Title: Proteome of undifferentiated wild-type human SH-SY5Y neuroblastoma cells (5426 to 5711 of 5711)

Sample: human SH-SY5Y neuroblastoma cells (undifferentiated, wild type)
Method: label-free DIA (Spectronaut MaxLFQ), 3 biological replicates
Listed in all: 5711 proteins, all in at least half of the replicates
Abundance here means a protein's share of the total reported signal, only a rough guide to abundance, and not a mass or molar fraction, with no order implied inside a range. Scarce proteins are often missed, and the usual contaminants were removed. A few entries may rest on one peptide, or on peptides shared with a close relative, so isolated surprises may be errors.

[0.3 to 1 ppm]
Gene name	Protein name
ABHD6	Monoacylglycerol lipase ABHD6
ACADS	Short-chain specific acyl-CoA dehydrogenase, mitochondrial
ACYP2	Acylphosphatase-2
ADAT3	Probable inactive tRNA-specific adenosine deaminase-like protein 3
ANAPC16	Anaphase-promoting complex subunit 16
AP4S1	AP-4 complex subunit sigma-1
ARHGEF10/ARHGEF10L	Rho guanine nucleotide exchange factor 10
ARMH3	Armadillo-like helical domain-containing protein 3
ASB3	Ankyrin repeat and SOCS box protein 3
ATF2	Cyclic AMP-dependent transcription factor ATF-2
ATG16L1	Autophagy-related protein 16-1
ATRN	Attractin
BANP	Protein BANP
BCAR1	Breast cancer anti-estrogen resistance protein 1
BCL2	Apoptosis regulator Bcl-2
BCL9	B-cell CLL/lymphoma 9 protein
BET1L	BET1-like protein
BLOC1S6	Biogenesis of lysosome-related organelles complex 1 subunit 6
BOLA2-SMG1P6	Isoform of Q9H3K6, BOLA2-SMG1P6 readthrough
BRD9	Bromodomain-containing protein 9
C1orf21	Uncharacterized protein C1orf21
C3orf38	Uncharacterized protein C3orf38
CACNB3	Voltage-dependent L-type calcium channel subunit beta-3
CAMK1D	Calcium/calmodulin-dependent protein kinase type 1D
CAMKK2	Calcium/calmodulin-dependent protein kinase kinase 2
CASP9	Caspase-9
CCNB2	G2/mitotic-specific cyclin-B2
CEP78	Centrosomal protein of 78 kDa
CHRNA3	Neuronal acetylcholine receptor subunit alpha-3
CLMP	CXADR-like membrane protein
CLP1	Polyribonucleotide 5'-hydroxyl-kinase Clp1
CNST	Consortin
CTIF	CBP80/20-dependent translation initiation factor
DMTN	Dematin
DNAAF2	Protein kintoun
DNAJB12	DnaJ homolog subfamily B member 12
DOLK	Dolichol kinase
DPP8	Dipeptidyl peptidase 8
DUS2	tRNA-dihydrouridine(20) synthase [NAD(P)+]-like
E2F3	Transcription factor E2F3
EDRF1	Erythroid differentiation-related factor 1
ESRRG	Estrogen-related receptor gamma
FAM8A1	Protein FAM8A1
FBLN1	Fibulin-1
FN1	Fibronectin
FOXC1	Forkhead box protein C1
FPGS	Folylpolyglutamate synthase, mitochondrial
GAN	Gigaxonin
GET1	Isoform of O00258, Guided entry of tail-anchored proteins factor 1
GLT8D1	Glycosyltransferase 8 domain-containing protein 1
GPN3	GPN-loop GTPase 3
GTPBP3	5-taurinomethyluridine-[tRNA] synthase subunit GTPB3, mitochondrial
HACD2	Very-long-chain (3R)-3-hydroxyacyl-CoA dehydratase 2
HACE1	E3 ubiquitin-protein ligase HACE1
HDAC7	Histone deacetylase 7
HDHD3	Haloacid dehalogenase-like hydrolase domain-containing protein 3
HOXB8/HOXC8	Homeobox protein Hox-B8
HS3ST4	Heparan sulfate glucosamine 3-O-sulfotransferase 4
IFT172	Intraflagellar transport protein 172 homolog
IFT56	Intraflagellar transport protein 56
ILRUN	Protein ILRUN
KANSL1	Isoform of Q7Z3B3, KAT8 regulatory NSL complex subunit 1
KATNB1	Katanin p80 WD40 repeat-containing subunit B1
KCT2	Keratinocyte-associated transmembrane protein 2
KDM2B	Lysine-specific demethylase 2B
LAMP5	Lysosome-associated membrane glycoprotein 5
LIG4	DNA ligase 4
LIN28B	Protein lin-28 homolog B
MAD2L1BP	MAD2L1-binding protein
MADD	MAP kinase-activating death domain protein
MAGED1	Melanoma-associated antigen D1
MAN1A2	Mannosyl-oligosaccharide 1,2-alpha-mannosidase IB
MAPT	Microtubule-associated protein tau
MCL1	Induced myeloid leukemia cell differentiation protein Mcl-1
METTL17	Ribosome assembly protein METTL17, mitochondrial
MYOD1	Myoblast determination protein 1
NAA30	N-alpha-acetyltransferase 30
NECAB2	N-terminal EF-hand calcium-binding protein 2
NEK7	Serine/threonine-protein kinase Nek7
NOVA2	RNA-binding protein Nova-2
NTAQ1	Protein N-terminal glutamine amidohydrolase
NTHL1	Endonuclease III-like protein 1
NXT2	NTF2-related export protein 2
ORMDL3	ORM1-like protein 3
OTULINL	Inactive ubiquitin thioesterase OTULINL
PCDHGA11	Protocadherin gamma-A11
PDK2	[Pyruvate dehydrogenase (acetyl-transferring)] kinase isozyme 2, mitochondrial
PDZD8	PDZ domain-containing protein 8
PHACTR4	Phosphatase and actin regulator 4
PIK3CA	Phosphatidylinositol 4,5-bisphosphate 3-kinase catalytic subunit alpha isoform
PLXNA2	Plexin-A2
PNMA2	Paraneoplastic antigen Ma2
PPM1L	Protein phosphatase 1L
PPP6R2	Serine/threonine-protein phosphatase 6 regulatory subunit 2
PRPF40B	Pre-mRNA-processing factor 40 homolog B
PRR12	Proline-rich protein 12
PTPRE	Receptor-type tyrosine-protein phosphatase epsilon
PTS	6-pyruvoyl tetrahydrobiopterin synthase
PYROXD1	Pyridine nucleotide-disulfide oxidoreductase domain-containing protein 1
R3HCC1	R3H and coiled-coil domain-containing protein 1
RAB11A	Ras-related protein Rab-11A
RABAC1	Prenylated Rab acceptor protein 1
RAD54L2	Helicase ARIP4
RBM23	Probable RNA-binding protein 23
RBPMS2	RNA-binding protein with multiple splicing 2
REC8	Meiotic recombination protein REC8 homolog
RETREG2	Reticulophagy regulator 2
RFX5	DNA-binding protein RFX5
RNF114	E3 ubiquitin-protein ligase RNF114
RP9	Retinitis pigmentosa 9 protein
RPUSD3	Mitochondrial mRNA pseudouridine synthase RPUSD3
SCO2	Protein SCO2 homolog, mitochondrial
SCYL3	Protein-associating with the carboxyl-terminal domain of ezrin
SDHD	Succinate dehydrogenase [ubiquinone] cytochrome b small subunit, mitochondrial
SELENOS	Selenoprotein S
SFXN4	Sideroflexin-4
SH3BP5L	SH3 domain-binding protein 5-like
SINHCAF	SIN3-HDAC complex-associated factor
SLC26A2	Sulfate transporter
SLC27A1	Long-chain fatty acid transport protein 1
SLC44A1	Choline transporter-like protein 1
SLC67A1	Solute carrier family 67 member A1
SMAD3	Mothers against decapentaplegic homolog 3
SMG9	Nonsense-mediated mRNA decay factor SMG9
SPATS2L	SPATS2-like protein
SPG7	Mitochondrial inner membrane m-AAA protease component paraplegin
SPRY1	Protein sprouty homolog 1
SS18L2	SS18-like protein 2
STARD7	StAR-related lipid transfer protein 7, mitochondrial
STMN3	Stathmin-3
SYNE3	Nesprin-3
SYP	Synaptophysin
SYT4	Synaptotagmin-4
TANK	TRAF family member-associated NF-kappa-B activator
TASOR2	Protein TASOR 2
TBC1D17	TBC1 domain family member 17
TBC1D20	TBC1 domain family member 20
TBC1D4	TBC1 domain family member 4
TBX3	T-box transcription factor TBX3
TDRD3	Tudor domain-containing protein 3
TMEM68	DGAT1/2-independent enzyme synthesizing storage lipids
TMLHE	Trimethyllysine dioxygenase, mitochondrial
TNFAIP8	Tumor necrosis factor alpha-induced protein 8
TOP3A	DNA topoisomerase 3-alpha
TOPBP1	DNA topoisomerase 2-binding protein 1
TRIAP1	TP53-regulated inhibitor of apoptosis 1
TRMU	Mitochondrial tRNA-specific 2-thiouridylase 1
TRNAU1AP	tRNA selenocysteine 1-associated protein 1
TRUB2	Pseudouridylate synthase TRUB2, mitochondrial
TSPAN6	Tetraspanin-6
TXNL4B	Thioredoxin-like protein 4B
TYW1	S-adenosyl-L-methionine-dependent tRNA 4-demethylwyosine synthase TYW1
UBAP1	Ubiquitin-associated protein 1
UBR1	E3 ubiquitin-protein ligase UBR1
UNC119	Protein unc-119 homolog A
UNC13B	Protein unc-13 homolog B
USP36	Ubiquitin carboxyl-terminal hydrolase 36
UTP23	rRNA-processing protein UTP23 homolog
VEZT	Vezatin
WASH6P	WAS protein family homolog 6
WDR19	WD repeat-containing protein 19
XPO6	Exportin-6
ZDHHC5	Palmitoyltransferase ZDHHC5
ZFAND3	AN1-type zinc finger protein 3
ZFYVE26	Zinc finger FYVE domain-containing protein 26
ZMYM3	Zinc finger MYM-type protein 3
ZNF3	Zinc finger protein 3
ZNF362	Zinc finger protein 362
ZNF579	Zinc finger protein 579
ZNF629	Zinc finger protein 629
ZNF8	Zinc finger protein 8
ZNF830	Zinc finger protein 830
ZNHIT1	Zinc finger HIT domain-containing protein 1

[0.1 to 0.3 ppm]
Gene	Protein
ACAD11	Acyl-CoA dehydrogenase family member 11
ACTR3B	Actin-related protein 3B
AGGF1	Angiogenic factor with G patch and FHA domains 1
AKR1C1	Aldo-keto reductase family 1 member C1
APOL2	Apolipoprotein L2
ARL14EP	ARL14 effector protein
AVEN	Cell death regulator Aven
BBS1	BBSome complex member BBS1
BCOR	BCL-6 corepressor
BLTP3A	Bridge-like lipid transfer protein family member 3A
BMP2K	BMP-2-inducible protein kinase
BTBD2	BTB/POZ domain-containing protein 2
BTD	Biotinidase
CADM4	Cell adhesion molecule 4
CARMIL1	F-actin-uncapping protein LRRC16A
CASP2	Caspase-2
CCDC82	Coiled-coil domain-containing protein 82
CCNC	Cyclin-C
CDC7	Cell division cycle 7-related protein kinase
CGREF1	Cell growth regulator with EF hand domain protein 1
CNNM4	Metal transporter CNNM4
CSNK1G1	Casein kinase I isoform gamma-1
CYP2U1	Cytochrome P450 2U1
CYSTM1	Cysteine-rich and transmembrane domain-containing protein 1
DCP2	m7GpppN-mRNA hydrolase
DHRS13	Dehydrogenase/reductase SDR family member 13
DIXDC1	Dixin
DPH1	2-(3-amino-3-carboxypropyl)histidine synthase subunit 1
DYNC2LI1	Cytoplasmic dynein 2 light intermediate chain 1
ELAC1	Zinc phosphodiesterase ELAC protein 1
ELF2	ETS-related transcription factor Elf-2
EXOSC1	Exosome complex component CSL4
FAIM	Fas apoptotic inhibitory molecule 1
FER	Tyrosine-protein kinase Fer
GGACT	Gamma-glutamylaminecyclotransferase
GNB1L	Guanine nucleotide-binding protein subunit beta-like protein 1
GPATCH1	G patch domain-containing protein 1
GRAMD1A	Protein Aster-A
GSTT1	Glutathione S-transferase theta-1
GUCY1B1	Guanylate cyclase soluble subunit beta-1
HDDC3	Guanosine-3',5'-bis(diphosphate) 3'-pyrophosphohydrolase MESH1
HLA-C	HLA class I histocompatibility antigen, C alpha chain
HNMT	Histamine N-methyltransferase
HOOK2	Protein Hook homolog 2
HSCB	Iron-sulfur cluster co-chaperone protein HscB
HSD17B7	3-keto-steroid reductase/17-beta-hydroxysteroid dehydrogenase 7
HSPBAP1	HSPB1-associated protein 1
ITFG2	KICSTOR complex protein ITFG2
LRIF1	Ligand-dependent nuclear receptor-interacting factor 1
LTBP4	Latent-transforming growth factor beta-binding protein 4
MALT1	Mucosa-associated lymphoid tissue lymphoma translocation protein 1
MAP2K3	Dual specificity mitogen-activated protein kinase kinase 3
MAP4K3	Mitogen-activated protein kinase kinase kinase kinase 3
MARF1	Meiosis regulator and mRNA stability factor 1
MASTL	Serine/threonine-protein kinase greatwall
MEF2C	Isoform of Q06413, Myocyte-specific enhancer factor 2C
MELTF	Melanotransferrin
MLST8	Target of rapamycin complex subunit LST8
MPP1	55 kDa erythrocyte membrane protein
MRPL51	Large ribosomal subunit protein mL51
MRPL52	Large ribosomal subunit protein mL52
MYO1D	Unconventional myosin-Id
NEK3	Serine/threonine-protein kinase Nek3
NEURL4	Neuralized-like protein 4
NF2	Merlin
NRDE2	Nuclear exosome regulator NRDE2
NT5E	5'-nucleotidase
PALM3	Paralemmin-3
PARS2	Probable proline--tRNA ligase, mitochondrial
PAXIP1	PAX-interacting protein 1
PCSK1N	ProSAAS
PIGN	Isoform of O95427, GPI ethanolamine phosphate transferase 1
PJA2	E3 ubiquitin-protein ligase Praja-2
PLCD1	1-phosphatidylinositol 4,5-bisphosphate phosphodiesterase delta-1
PPP3CB	Serine/threonine-protein phosphatase 2B catalytic subunit beta isoform
RHOC	Rho-related GTP-binding protein RhoC
RMI1	RecQ-mediated genome instability protein 1
SAP30L	Histone deacetylase complex subunit SAP30L
SARDH	Sarcosine dehydrogenase, mitochondrial
SELENOM	Selenoprotein M
SELENOO	Protein adenylyltransferase SelO, mitochondrial
SEPSECS	O-phosphoseryl-tRNA(Sec) selenium transferase
SLC41A3	Solute carrier family 41 member 3
SPATA20	Spermatogenesis-associated protein 20
TACC1	Transforming acidic coiled-coil-containing protein 1
TEFM	Transcription elongation factor, mitochondrial
TMEM231	Transmembrane protein 231
TMEM50A	Transmembrane protein 50A
TMEM70	Transmembrane protein 70, mitochondrial
TRAF5	TNF receptor-associated factor 5
TRIM16	Tripartite motif-containing protein 16
TSC1	Hamartin
TTC17	Tetratricopeptide repeat protein 17
TTC33	Tetratricopeptide repeat protein 33
USP46	Ubiquitin carboxyl-terminal hydrolase 46
ZDHHC13	Palmitoyltransferase ZDHHC13
ZFPL1	Zinc finger protein-like 1
ZNF358	Zinc finger protein 358
ZNF385A	Zinc finger protein 385A
ZNF655	Zinc finger protein 655
ZNF740	Zinc finger protein 740

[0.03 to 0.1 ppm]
Gene name	Protein
AGO3	Protein argonaute-3
CTNNAL1	Alpha-catulin
CYP4F3/CYP4F11/CYP4F12	Cytochrome P450 4F3
ING5	Inhibitor of growth protein 5
NAT1	Arylamine N-acetyltransferase 1
PIAS3	E3 SUMO-protein ligase PIAS3
PRKAR1B	cAMP-dependent protein kinase type I-beta regulatory subunit
PROSER1	Proline and serine-rich protein 1
TNFRSF10B	Tumor necrosis factor receptor superfamily member 10B
UBE2J1	Ubiquitin-conjugating enzyme E2 J1
ZNF516	Zinc finger protein 516

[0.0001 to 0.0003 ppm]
Gene	Description
RB1CC1	RB1-inducible coiled-coil protein 1